## BV898_14295 DUF1761-domain-containing protein in Hypsibius exemplaris

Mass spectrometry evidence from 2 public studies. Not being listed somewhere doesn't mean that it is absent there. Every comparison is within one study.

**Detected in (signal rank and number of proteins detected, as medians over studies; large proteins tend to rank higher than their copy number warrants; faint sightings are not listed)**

• whole body: #1100 of 2000 (1 study)
• whole organism: #1400 of 2700 (1 study)

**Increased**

• 500 Gy gamma irradiation with 18 h recovery vs untreated [whole adult Hypsibius exemplaris tardigrades]: 3-fold (n=3)